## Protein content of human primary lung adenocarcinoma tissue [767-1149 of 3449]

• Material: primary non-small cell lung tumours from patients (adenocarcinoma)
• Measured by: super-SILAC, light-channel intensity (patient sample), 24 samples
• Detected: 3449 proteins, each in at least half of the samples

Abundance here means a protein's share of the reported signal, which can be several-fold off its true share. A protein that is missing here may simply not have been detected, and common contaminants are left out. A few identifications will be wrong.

rank	gene	share (%)	seen_in
767	MFAP4	0.017	21/24
768	NDUFS3	0.017	24/24
769	TRIM25	0.017	24/24
770	ITGAV	0.017	24/24
771	CLIC4	0.017	24/24
772	TFRC	0.017	24/24
773	NAPA	0.017	24/24
774	PSMD5	0.017	24/24
775	STT3B	0.017	24/24
776	GARS1	0.017	24/24
777	NNMT	0.017	24/24
778	SNX2	0.017	24/24
779	EIF3D	0.017	24/24
780	ERO1A	0.017	24/24
781	ASAH1	0.017	24/24
782	P4HA1	0.017	24/24
783	PSMB4	0.017	24/24
784	CDC42	0.017	24/24
785	AOC3	0.017	20/24
786	FARSB	0.017	24/24
787	SSB	0.017	24/24
788	HNRNPH2	0.017	24/24
789	TPM1	0.017	24/24
790	SF3A3	0.017	24/24
791	HDGF	0.017	24/24
792	EML4	0.016	24/24
793	EIF4H	0.016	24/24
794	NDUFA8	0.016	24/24
795	PSMD14	0.016	24/24
796	RAP1B	0.016	24/24
797	TMOD3	0.016	24/24
798	CD74	0.016	22/24
799	THY1	0.016	23/24
800	PAPSS2	0.016	24/24
801	SPCS2	0.016	24/24
802	PSMA3	0.016	24/24
803	PGRMC2	0.016	24/24
804	ICAM1	0.016	24/24
805	SF3A1	0.016	24/24
806	RTRAF	0.016	24/24
807	RBM14	0.016	24/24
808	TOP1	0.016	24/24
809	USP14	0.016	24/24
810	SERPINB9	0.016	24/24
811	TECR	0.016	24/24
812	FARSA	0.016	24/24
813	CRIP2	0.016	24/24
814	SCAMP3	0.016	24/24
815	LASP1	0.016	24/24
816	TMEM165	0.015	24/24
817	EPPK1	0.015	21/24
818	THRAP3	0.015	24/24
819	LPCAT1	0.015	24/24
820	FTH1	0.015	24/24
821	CAV1	0.015	24/24
822	ACBD3	0.015	24/24
823	PTPRC	0.015	24/24
824	NANS	0.015	24/24
825	SRP68	0.015	24/24
826	ANXA3	0.015	24/24
827	EIF3F	0.015	24/24
828	HCFC1	0.015	24/24
829	FERMT2	0.015	24/24
830	PSMB3	0.015	24/24
831	HSPH1	0.015	24/24
832	SEC23IP	0.015	24/24
833	HIBADH	0.015	24/24
834	VPS26A	0.015	24/24
835	FAM120A	0.015	24/24
836	SNRPD3	0.015	24/24
837	CMPK1	0.015	24/24
838	PRKAR1A	0.015	24/24
839	EIF2S2	0.015	24/24
840	ITIH2	0.015	23/24
841	OTUB1	0.015	24/24
842	NAXE	0.015	24/24
843	CAPRIN1	0.015	24/24
844	CNDP2	0.015	24/24
845	OSTC	0.015	24/24
846	PSMD12	0.015	24/24
847	SERBP1	0.015	24/24
848	PHGDH	0.015	24/24
849	TARS1	0.015	24/24
850	RECQL	0.014	24/24
851	SPCS1	0.014	24/24
852	ANP32E	0.014	24/24
853	DYNC1LI2	0.014	24/24
854	AP1B1	0.014	24/24
855	RPS27	0.014	24/24
856	LAMA5	0.014	24/24
857	UBE2M	0.014	24/24
858	MAPK1	0.014	24/24
859	MTDH	0.014	24/24
860	MANF	0.014	24/24
861	PC	0.014	24/24
862	TM9SF3	0.014	24/24
863	SLPI	0.014	14/24
864	LETM1	0.014	24/24
865	RBBP7	0.014	24/24
866	H1-0	0.014	18/24
867	ERLIN2	0.014	24/24
868	HLA-C	0.014	24/24
869	RAB1B/RAB1C	0.014	24/24
870	RO60	0.014	24/24
871	SRPRB	0.014	24/24
872	VAMP3	0.014	24/24
873	EIF6	0.014	24/24
874	IMPDH2	0.014	24/24
875	NDUFA5	0.014	24/24
876	TPD52L2	0.014	24/24
877	PSMD7	0.014	24/24
878	S100A4	0.014	24/24
879	BUB3	0.014	24/24
880	CNP	0.014	24/24
881	ITGB2	0.014	24/24
882	RCC2	0.014	24/24
883	CNPY2	0.014	24/24
884	ERH	0.014	24/24
885	DNM1L	0.014	24/24
886	AEBP1	0.014	20/24
887	RPS6KA3	0.014	24/24
888	NUP93	0.014	24/24
889	MYO6	0.014	24/24
890	TPT1	0.014	24/24
891	HDAC2	0.014	24/24
892	SNRPB/SNRPN	0.014	24/24
893	TMEM205	0.014	24/24
894	GNAS	0.013	24/24
895	CHCHD3	0.013	24/24
896	PIGR	0.013	15/24
897	FUBP3	0.013	24/24
898	ALDH1A1	0.013	24/24
899	OAT	0.013	24/24
900	NDUFV1	0.013	24/24
901	IGF2R	0.013	24/24
902	ALCAM	0.013	24/24
903	CDH1	0.013	24/24
904	EPCAM	0.013	24/24
905	ATAD3A	0.013	24/24
906	DKC1	0.013	24/24
907	PLOD3	0.013	24/24
908	SRP9	0.013	24/24
909	FLII	0.013	24/24
910	SAR1A	0.013	24/24
911	DSP	0.013	22/24
912	NAP1L1	0.013	24/24
913	HACD3	0.013	24/24
914	GRHPR	0.013	24/24
915	RPS15	0.013	23/24
916	MTPN	0.013	24/24
917	TM9SF2	0.013	24/24
918	MUC1	0.013	23/24
919	PRKAR2A	0.013	24/24
920	PICALM	0.013	24/24
921	DSG2	0.013	24/24
922	PPA1	0.013	24/24
923	ABCF1	0.013	24/24
924	LAMP1	0.013	24/24
925	API5	0.013	24/24
926	COPS4	0.013	24/24
927	FDPS	0.013	24/24
928	SET	0.013	24/24
929	EIF2A	0.013	24/24
930	EIF5B	0.013	24/24
931	TSN	0.013	24/24
932	F13A1	0.013	24/24
933	DHRS7	0.013	24/24
934	SARS1	0.013	24/24
935	SUB1	0.013	24/24
936	ATP5MG	0.013	24/24
937	NDUFS2	0.013	24/24
938	CHD4	0.013	24/24
939	EIF3G	0.013	24/24
940	STXBP2	0.013	24/24
941	AK1	0.012	24/24
942	ALDH9A1	0.012	24/24
943	FAF2	0.012	24/24
944	RPL35	0.012	23/24
945	HNRNPA0	0.012	24/24
946	CAST	0.012	24/24
947	GALNT2	0.012	24/24
948	RAB10	0.012	24/24
949	U2AF1	0.012	24/24
950	PABPC4	0.012	24/24
951	RTN3	0.012	24/24
952	LIMA1	0.012	24/24
953	COX5B	0.012	24/24
954	LAMB2	0.012	23/24
955	MACF1	0.012	24/24
956	SLC25A1	0.012	24/24
957	PEBP1	0.012	24/24
958	KCTD12	0.012	24/24
959	DPT	0.012	22/24
960	NACA	0.012	24/24
961	RANBP2	0.012	24/24
962	TPM2	0.012	24/24
963	PCK2	0.012	24/24
964	NARS1	0.012	24/24
965	RPL29	0.012	24/24
966	GSPT1	0.012	24/24
967	SERPINF1	0.012	22/24
968	PTGES2	0.012	24/24
969	DDAH2	0.012	24/24
970	NUP210	0.012	24/24
971	TES	0.012	24/24
972	USP7	0.012	24/24
973	CISD1	0.012	24/24
974	DBN1	0.012	24/24
975	DDX21	0.012	24/24
976	FBLN5	0.012	19/24
977	SCP2	0.012	24/24
978	C1QBP	0.012	24/24
979	COX6C	0.012	24/24
980	C9	0.012	21/24
981	MX1	0.012	24/24
982	LRBA	0.012	24/24
983	FKBP11	0.012	24/24
984	MGST1	0.012	24/24
985	DEK	0.011	24/24
986	ECHS1	0.011	24/24
987	SSR1	0.011	24/24
988	SLC25A11	0.011	24/24
989	FLNC	0.011	24/24
990	CD2AP	0.011	24/24
991	PCMT1	0.011	24/24
992	LAMB1	0.011	24/24
993	ZC3HAV1	0.011	24/24
994	AHCY	0.011	24/24
995	DSTN	0.011	24/24
996	HM13	0.011	24/24
997	TBL2	0.011	24/24
998	NASP	0.011	24/24
999	SNRNP70	0.011	24/24
1000	CD14	0.011	23/24
1001	NDUFA9	0.011	24/24
1002	UBR4	0.011	24/24
1003	CBR1	0.011	24/24
1004	PACSIN2	0.011	24/24
1005	MLEC	0.011	24/24
1006	GET3	0.011	24/24
1007	PPP1CB	0.011	24/24
1008	RPA1	0.011	24/24
1009	hCG_2043426	0.011	24/24
1010	NID2	0.011	24/24
1011	TTN	0.011	24/24
1012	RBM39	0.011	24/24
1013	CLINT1	0.011	24/24
1014	EIF4G2	0.011	24/24
1015	ACOT9	0.011	24/24
1016	ARF4	0.011	24/24
1017	XRN2	0.011	24/24
1018	IPO7	0.011	24/24
1019	NQO1	0.011	24/24
1020	AKR1B1	0.011	24/24
1021	UQCRFS1/UQCRFS1P1	0.011	24/24
1022	PAICS	0.011	24/24
1023	FLOT1	0.011	24/24
1024	NAP1L4	0.011	24/24
1025	UQCRB	0.011	24/24
1026	LRP1	0.011	24/24
1027	TNS1	0.011	22/24
1028	M6PR	0.011	24/24
1029	TXNDC17	0.011	24/24
1030	TMX1	0.011	24/24
1031	ACTL6A	0.011	24/24
1032	EIF4A2	0.011	23/24
1033	NIBAN1	0.011	24/24
1034	SEC16A	0.011	24/24
1035	UBAP2L	0.011	24/24
1036	PDXDC1	0.01	23/24
1037	RAB18	0.01	24/24
1038	TMED4	0.01	24/24
1039	SNRPC	0.01	24/24
1040	EWSR1	0.01	24/24
1041	ECPAS	0.01	24/24
1042	UQCRH/UQCRHL	0.01	24/24
1043	ESYT2	0.01	24/24
1044	AHSA1	0.01	24/24
1045	DNAJA1	0.01	24/24
1046	SRSF10	0.01	24/24
1047	SMC3	0.01	24/24
1048	YBX1	0.01	24/24
1049	RPL36	0.01	23/24
1050	AP1G1	0.01	24/24
1051	SRRT	0.01	24/24
1052	HSD17B11	0.01	24/24
1053	SUCLG2	0.01	24/24
1054	RAC2	0.01	24/24
1055	HADH	0.01	24/24
1056	ATP1B3	0.01	24/24
1057	ANKFY1	0.01	24/24
1058	ACSL4	0.01	24/24
1059	ESD	0.01	24/24
1060	NDUFA10	0.01	24/24
1061	VAMP8	0.01	24/24
1062	STRAP	0.01	24/24
1063	OAS3	0.01	24/24
1064	PSPC1	0.01	24/24
1065	RHOG	0.01	24/24
1066	ETFB	0.01	24/24
1067	APOE	0.0099	24/24
1068	UBQLN1	0.0099	24/24
1069	A0A087WWC9	0.0099	22/24
1070	SF1	0.0099	24/24
1071	OPA1	0.0099	24/24
1072	SLIRP	0.0098	24/24
1073	COL8A1	0.0098	21/24
1074	ARPC5L	0.0097	24/24
1075	SAFB	0.0097	24/24
1076	RPL31	0.0097	23/24
1077	H1-10	0.0097	24/24
1078	RAE1	0.0096	24/24
1079	GSTO1	0.0096	24/24
1080	RPL34	0.0096	24/24
1081	CNN1	0.0096	19/24
1082	ST13/ST13P5	0.0096	24/24
1083	PPP2R2A	0.0096	24/24
1084	SEC61A1	0.0096	24/24
1085	DAZAP1	0.0096	24/24
1086	PSMD4	0.0096	24/24
1087	PLOD1	0.0095	24/24
1088	SMC1A	0.0095	24/24
1089	TM9SF4	0.0095	24/24
1090	FKBP4	0.0095	24/24
1091	RAB6A	0.0095	24/24
1092	ADD1	0.0095	24/24
1093	RPS26/RPS26P11	0.0094	24/24
1094	ALDH1B1	0.0094	24/24
1095	NDUFB10	0.0094	24/24
1096	UCHL1	0.0094	24/24
1097	PTPN6	0.0093	24/24
1098	ARL8B	0.0093	24/24
1099	NCLN	0.0093	24/24
1100	UCHL5	0.0093	24/24
1101	NCEH1	0.0093	24/24
1102	CORO7	0.0093	24/24
1103	SNX9	0.0093	24/24
1104	SLC25A24	0.0093	24/24
1105	MZB1	0.0093	21/24
1106	ATPAF1	0.0092	20/24
1107	EDF1	0.0092	24/24
1108	RBM3	0.0092	24/24
1109	RPS24	0.0092	24/24
1110	TOMM40	0.0091	24/24
1111	ITGA2	0.0091	24/24
1112	RPS21	0.0091	24/24
1113	CSNK2A1/CSNK2A3	0.0091	24/24
1114	PTPN1	0.0091	24/24
1115	VPS4B	0.0091	24/24
1116	DDX46	0.0091	24/24
1117	SNRPD1	0.009	24/24
1118	TOM1	0.009	24/24
1119	NMT1	0.009	24/24
1120	MAP2K2	0.009	24/24
1121	AGPS	0.009	24/24
1122	SRP14	0.009	24/24
1123	ATP2B1	0.009	24/24
1124	LRRC47	0.009	24/24
1125	A0A087WTM7	0.009	24/24
1126	TNKS1BP1	0.009	24/24
1127	SEC24D	0.009	24/24
1128	GMFB	0.009	24/24
1129	PCNA	0.0089	24/24
1130	TTLL12	0.0089	24/24
1131	TAP2	0.0089	24/24
1132	CDC5L	0.0089	24/24
1133	PURA	0.0089	23/24
1134	ENAH	0.0089	24/24
1135	ELANE	0.0088	19/24
1136	ABCD3	0.0088	24/24
1137	METAP1	0.0088	24/24
1138	EMD	0.0088	24/24
1139	NDUFB9	0.0088	23/24
1140	CBX3	0.0088	24/24
1141	UBA6	0.0088	24/24
1142	TAPBP	0.0088	24/24
1143	UBE2I	0.0088	24/24
1144	USP9X	0.0088	24/24
1145	NUP155	0.0087	24/24
1146	EDC4	0.0087	24/24
1147	LTBP1	0.0087	22/24
1148	CPT2	0.0086	24/24
1149	SUN2	0.0086	23/24